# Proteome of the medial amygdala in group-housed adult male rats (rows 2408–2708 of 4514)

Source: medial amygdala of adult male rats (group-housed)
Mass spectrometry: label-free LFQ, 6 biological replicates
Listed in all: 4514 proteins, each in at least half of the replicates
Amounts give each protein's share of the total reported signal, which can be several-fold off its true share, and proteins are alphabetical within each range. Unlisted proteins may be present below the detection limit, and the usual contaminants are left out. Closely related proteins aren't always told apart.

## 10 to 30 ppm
ATP-binding cassette sub-family D member 3 (Abcd3); ATP binding cassette subfamily F member 2 (Abcf2); 3-ketoacyl-CoA thiolase A, peroxisomal (Acaa1a/Acaa1b); Acyl-CoA thioesterase 13 (Acot13); Acid phosphatase 6, lysophosphatidic (Acp6); Acyl-CoA synthetase family member 3 (Acsf3); Disintegrin and metalloproteinase domain-containing protein 10 (Adam10); Double-stranded RNA-specific adenosine deaminase (Adar); Adenylate cyclase type 2 (Adcy2); Adenylate cyclase type 5 (Adcy5); Proteasomal ubiquitin receptor ADRM1 (Adrm1); Protein argonaute-2 (Ago2); Aminoacyl tRNA synthase complex-interacting multifunctional protein 2 (Aimp2); AH receptor-interacting protein (Aip); A-kinase anchor protein 2 (Akap2); A-kinase anchor protein 6 (Akap6); Ankyrin 1 (Ank1); Amyloid-beta A4 precursor protein-binding family A member 2 (Apba2); Amyloid beta precursor protein binding family B member 1 (Apbb1); Amyloid beta precursor like protein 2 (Aplp2); Serine/threonine-protein kinase A-Raf (Araf); Rho GTPase activating protein 23 (Arhgap23); Armadillo repeat-containing protein 1 (Armc1); Splicing regulator ARVCF (Arvcf); Acid-sensing ion channel 1 (Asic1); Basal cell adhesion molecule (Bcam); 2-oxoisovalerate dehydrogenase subunit beta, mitochondrial (Bckdhb).
Bridge-like lipid transfer protein family member 3B (Bltp3b); Phosphoglycerate mutase (Bpgm); C2 domain-containing protein 5 (C2cd5); Multifunctional protein CAD (Cad); Non-muscle caldesmon (Cald1); Guided entry of tail-anchored proteins factor CAMLG (Camlg); Macrophage-capping protein (Capg); Probable cysteine--tRNA ligase, mitochondrial (Cars2); Coiled-coil domain containing 136 (Ccdc136); Coiled-coil domain containing 177 (Ccdc177); Coiled-coil domain-containing protein 93 (Ccdc93); Ccsap; CD99 antigen-like protein 2 (Cd99l2); Cadherin-4 (Cdh4); Cilia- and flagella-associated protein 36 (Cfap36); Mitochondrial intermembrane space import and assembly protein 40 (Chchd4); Chitinase domain-containing protein 1 (Chid1); Choline/ethanolamine kinase (Chkb); Chmp2a; Calcineurin B homologous protein 1 (Chp1); Chtop; Anamorsin (Ciapin1); Cold-inducible RNA-binding protein (Cirbp); Cytoskeleton-associated protein 4 (Ckap4); Chloride channel protein (Clcn6); Claudin-11 (Cldn11); C-type lectin domain containing 16A (Clec16a).
Clptm1; Bifunctional coenzyme A synthase (Coasy); Collagen type IV alpha 1 chain (Col4a1); Catechol-O-methyltransferase domain containing 1 (Comtd1); Cytochrome c oxidase subunit 7A2, mitochondrial (Cox7a2); Cytoplasmic polyadenylation element binding protein 3 (Cpeb3); Copine-2 (Cpne2); Carnitine O-palmitoyltransferase 2, mitochondrial (Cpt2); Complement component receptor 1-like protein (Cr1l); Cartilage acidic protein 1 (Crtac1); Casein kinase I isoform alpha (Csnk1a1); Casein kinase I isoform gamma-3 (Csnk1g3/Csnk1g2); Chondroitin sulfate proteoglycan 4 (Cspg4); CTP synthase 2 (Ctps2); Cytohesin-2 (Cyth2); Disco-interacting protein 2 homolog A (Dip2a); Protein kintoun (Dnaaf2); Dedicator of cytokinesis protein 4 (Dock4); EH-domain containing 4 (Ehd4); Eukaryotic translation initiation factor 3 subunit H (Eif3h); Engulfment and cell motility 1 (Elmo1); Engulfment and cell motility 2 (Elmo2); ER membrane protein complex subunit 2 (Emc2); Emerin (Emd); Echinoderm microtubule-associated protein-like 1 (Eml1); Echinoderm microtubule-associated protein-like 4 (Eml4); Ectonucleotide pyrophosphatase/phosphodiesterase family member 5 (Enpp5).
Epoxide hydrolase 1 (Ephx1); ELKS/Rab6-interacting/CAST family member 1 (Erc1); F7ESD4; Family with sequence similarity 120 member C (Fam120c); Protein FAM131B (Fam131b); Family with sequence similarity 171, member B (Fam171b); Fam185a; rRNA 2'-O-methyltransferase fibrillarin (Fbl); FK506-binding protein-like (Fkbpl); Filamin B (Flnb); Glutamine amidotransferase-like class 1 domain-containing protein 1 (Gatd1); Lysophospholipase D GDPD1 (Gdpd1); Glycerophosphodiester phosphodiesterase domain containing 2 (Gdpd2); GDP-L-fucose synthase (Gfus); PDZ domain-containing protein GIPC1 (Gipc1); Alpha-galactosidase (Gla); Beta-galactosidase (Glb1); Golgin A3 (Golga3); Metabotropic glutamate receptor 1 (Grm1); Glutathione S-transferase A6 (Gsta6); Glutathione S-transferase theta-2 (Gstt2); GTP-binding protein 1 (Gtpbp1); Guanylate cyclase soluble subunit alpha-2 (Gucy1a2); Glycogen [starch] synthase, muscle (Gys1); Histone H2A.J (H2aj/H2ac25); Intracellular hyaluronan-binding protein 4 (Habp4); Potassium/sodium hyperpolarization-activated cyclic nucleotide-gated channel 1 (Hcn1).
Probable E3 ubiquitin-protein ligase HERC4 (Herc4); Beta-hexosaminidase subunit beta (Hexb); High mobility group protein B3 (Hmgb3); Intraflagellar transport protein 22 homolog (Ift22); Inosine-5'-monophosphate dehydrogenase 2 (Impdh2); Inverted formin-2 (Inf2); Iron-sulfur cluster assembly 2 (Isca2); T-cell immunomodulatory protein (Itfg1); Integrin subunit alpha 6 (Itga6); Integrin beta (Itgb8); Inositol 1,4,5-trisphosphate-gated calcium channel ITPR1 (Itpr1); Kelch-like protein 22 (Klhl22); Kynurenine--oxoglutarate transaminase 1 (Kyat1); Ragulator complex protein LAMTOR3 (Lamtor3); Ragulator complex protein LAMTOR5 (Lamtor5); Leucine carboxyl methyltransferase 1 (Lcmt1); Lymphocyte cytosolic protein 1 (Lcp1); LIM domain-containing protein 2 (Limd2); LOC682489; Lipopolysaccharide-responsive and beige-like anchor protein (Lrba); Leucine-rich repeat-containing protein 4B (Lrrc4b); Leucine-rich repeat-containing protein 59 (Lrrc59); Ly-6/neurotoxin-like protein 1 (Lynx1); Ly6/PLAUR domain-containing protein 1 (Lypd1); LysM and putative peptidoglycan-binding domain-containing protein 1 (Lysmd1); Membrane-associated guanylate kinase, WW and PDZ domain-containing protein 3 (Magi3); Microtubule-associated protein 9 (Map9).
Mitochondrial antiviral-signaling protein (Mavs); Calcium uptake protein 3, mitochondrial (Micu3); Migration and invasion enhancer 1 (Mien1); Modulator of VRAC current 1 (Mlc1); Large ribosomal subunit protein bL12m (Mrpl12); Methylsterol monooxygenase 1 (Msmo1); ATP synthase F(0) complex subunit a (Mt-atp6); Myotubularin-related protein 12 (Mtmr12); Phosphatidylinositol-3,5-bisphosphate 3-phosphatase MTMR6 (Mtmr6); Mevalonate kinase (Mvk); E3 ubiquitin-protein ligase MYCBP2 (Mycbp2); Myosin light chain kinase, smooth muscle (Mylk); N-terminal amino-acid N(alpha)-acetyltransferase NatA (Naa10); Nicotinamide phosphoribosyltransferase (Nampt); BOS complex subunit NCLN (Ncln); Neudesin (Nenf); NFU1 iron-sulfur cluster scaffold homolog, mitochondrial (Nfu1); Nipsnap homolog 3A (C. elegans) (Nipsnap3b); Nuclear pore complex protein Nup93 (Nup93); Opalin (Opalin); Oxysterol-binding protein (Osbpl6); Oxysterol-binding protein (Osbpl8); Polyadenylate-binding protein 2 (Pabpn1); Paralemmin 3 (Palm3); Bifunctional 3'-phosphoadenosine 5'-phosphosulfate synthase 1 (Papss1); ProSAAS (Pcsk1n); Ethanolamine-phosphate cytidylyltransferase (Pcyt2).
Programmed cell death protein 5 (Pdcd5); cAMP and cAMP-inhibited cGMP 3',5'-cyclic phosphodiesterase 10A (Pde10a); 2',5'-phosphodiesterase 12 (Pde12); PDZ and LIM domain protein 5 (Pdlim5); [Pyruvate dehydrogenase [acetyl-transferring]]-phosphatase 1, mitochondrial (Pdp1); Pyruvate dehydrogenase phosphatase regulatory subunit, mitochondrial (Pdpr); Paternally-expressed gene 3 protein (Peg3); Peroxisomal biogenesis factor 19 (Pex19); Prefoldin subunit 1 (Pfdn1); CDP-diacylglycerol--glycerol-3-phosphate 3-phosphatidyltransferase (Pgs1); Phagosome assembly factor 1 (Phaf1); PHD finger-like domain-containing protein 5A (Phf5a); Phosphatidylinositol 4-kinase type 2-alpha (Pi4k2a); Phosphatidylinositol 5-phosphate 4-kinase type-2 alpha (Pip4k2a); Type 1 phosphatidylinositol 4,5-bisphosphate 4-phosphatase (Pip4p1); E3 ubiquitin-protein ligase Praja-2 (Pja2); 1-phosphatidylinositol 4,5-bisphosphate phosphodiesterase beta-4 (Plcb4); Inactive phospholipase C-like protein 1 (Plcl1); Phosphoinositide phospholipase C (Plcl2); Mitochondrial-processing peptidase subunit beta (Pmpcb); Calcium/calmodulin-dependent protein kinase type 1B (Pnck); Polyribonucleotide nucleotidyltransferase 1, mitochondrial (Pnpt1); Peptidyl-prolyl cis-trans isomerase (Ppih); Prickle2; 5'-AMP-activated protein kinase catalytic subunit alpha-1 (Prkaa1); Protein kinase C (Prkce); Protein PRRC2A (Prrc2a).
Proline-rich transmembrane protein 1 (Prrt1); Prostamide/prostaglandin F synthase (Prxl2b); Proteasome activator complex subunit 2 (Psme2); Proteasome inhibitor PI31 subunit (Psmf1); Prostaglandin-H2 D-isomerase (Ptgds); Pleiotrophin (Ptn); Pyrroline-5-carboxylate reductase 2 (Pycr2); Ester hydrolase C11orf54 homolog (Q5U2Q3); Rab11 family-interacting protein 2 (Rab11fip2); Ras-related protein Rab-19 (Rab19); RAB24, member RAS oncogene family (Rab24); Ras-related protein Rab-7L1 (Rab29); RAB GTPase activating protein 1-like (Rabgap1l); Rabgef1; mRNA export factor (Rae1); E3 SUMO-protein ligase RanBP2 (Ranbp2); Ras association (RalGDS/AF-6) and pleckstrin homology domains 1 (Raph1); RB binding protein 4, chromatin remodeling factor like 1 (Rbbp4); Rbm25l1; RNA-binding protein 8A (Rbm8a); Receptor expression-enhancing protein (Reep1); Receptor expression-enhancing protein (Reep2); Receptor expression-enhancing protein 6 (Reep6); RGD1560784; Regulator of G-protein signaling 7-binding protein (Rgs7bp); RIMS-binding protein 2 (Rimbp2); Regulating synaptic membrane exocytosis protein 2 (Rims2).
Retinaldehyde-binding protein 1 (Rlbp1); Ring finger protein 213 (Rnf213); Reactive oxygen species modulator 1 (Romo1); Oxygen-regulated protein 1 (Rp1); Large ribosomal subunit protein eL19 (Rpl19); Small ribosomal subunit protein uS14 (Rps29); non-specific serine/threonine protein kinase (Rps6ka5); RUN domain-containing protein 3A (Rundc3a); Sphingosine 1-phosphate receptor 1 (S1pr1); Serine--tRNA ligase, mitochondrial (Sars2); Spliceosome associated factor 3, U4/U6 recycling protein (Sart3); SAM and SH3 domain containing 1 (Sash1); Ribosome maturation protein SBDS (Sbds); Sec1 family domain-containing protein 1 (Scfd1); Secretogranin-3 (Scg3); N-terminal kinase-like protein (Scyl1); Syndecan-4 (Sdc4); Protein SEC13 homolog (Sec13); SEC24 homolog B, COPII coat complex component (Sec24b); SEC61 translocon subunit alpha 2 (Sec61a2); Semaphorin 4D (Sema4d); Superkiller complex protein 8 (Skic8); Mitochondrial nicotinamide adenine dinucleotide transporter SLC25A51 (Slc25a51); Proton myo-inositol cotransporter (Slc2a13); Slc30a9; Band 3 anion transport protein (Slc4a1); Asc-type amino acid transporter 1 (Slc7a10).
Sarcolemma associated protein (Slmap); SWI/SNF related, matrix associated, actin dependent regulator of chromatin, subfamily a, member 2 (Smarca2); SMCR8-C9orf72 complex subunit (Smcr8); Acid sphingomyelinase-like phosphodiesterase (Smpdl3b); Synaptosomal-associated protein 29 (Snap29); Sorting nexin 12 (Snx12); SON DNA and RNA binding protein (Son); Spartin (Spart); Signal peptidase complex subunit 3 (Spcs3); A-kinase anchor protein SPHKAP (Sphkap); Signal recognition particle subunit SRP54 (Srp54); non-specific serine/threonine protein kinase (Srpk2); Translocon-associated protein subunit alpha (Ssr1); Translocon-associated protein subunit delta (Ssr4); Signal transducer and activator of transcription (Stat1); Dolichyl-diphosphooligosaccharide--protein glycosyltransferase subunit STT3A (Stt3a); Dolichyl-diphosphooligosaccharide--protein glycosyltransferase subunit STT3B (Stt3b); Syntaxin-binding protein 6 (Stxbp6); SURP and G patch domain containing 2 (Sugp2); Synaptic vesicle 2-related protein (Svop); Sypl1; Synaptotagmin-17 (Syt17); Threonine--tRNA ligase, mitochondrial (Tars2); Transcription elongation regulator 1 (Tcerg1); TIAM Rac1 associated GEF 2 (Tiam2); Mitochondrial import inner membrane translocase subunit Tim8 A (Timm8a); Thioredoxin-related transmembrane protein 4 (Tmx4).
Mitochondrial import receptor subunit TOM40B (Tomm40l); Tropomyosin alpha-4 chain (Tpm4); Tripeptidyl-peptidase 1 (Tpp1); Trafficking protein particle complex subunit 5 (Trappc5); Trafficking protein particle complex subunit 6B (Trappc6b); Trafficking protein particle complex subunit 9 (Trappc9); E3 ubiquitin-protein ligase TRIM32 (Trim32); Tripartite motif-containing protein 46 (Trim46); Translin (Tsn); Translin-associated protein X (Tsnax); Tubulin tyrosine ligase like 12 (Ttll12); Tubulin gamma-1 chain (Tubg1); Tumor suppressor candidate 3 (Tusc3); HECT-type E3 ubiquitin transferase (Ube3a); Ubiquitin-protein ligase E3C (Ube3c); E3 ubiquitin-protein ligase (Ubr1); Ubiquitin carboxyl-terminal hydrolase (Uchl5); Ubiquitin-fold modifier-conjugating enzyme 1 (Ufc1); Ubiquitin recognition factor in ER-associated degradation protein 1 (Ufd1); Ubiquitin carboxyl-terminal hydrolase 10 (Usp10); Ubiquitin carboxyl-terminal hydrolase 46 (Usp46); Vbp1; Vacuolar protein sorting-associated protein 28 homolog (Vps28); vesicle-fusing ATPase (Vps4b); Vesicle transport through interaction with t-SNAREs homolog 1B (Vti1b); Wdr41; WAS/WASL-interacting protein family member 3 (Wipf3).
Zinc finger CCCH domain-containing protein 18 (Zc3h18); Zinc ribbon domain containing 2 (Znrd2); Zinc finger Ran-binding domain-containing protein 2 (Zranb2); Zinc finger ZZ-type and EF-hand domain containing 1 (Zzef1).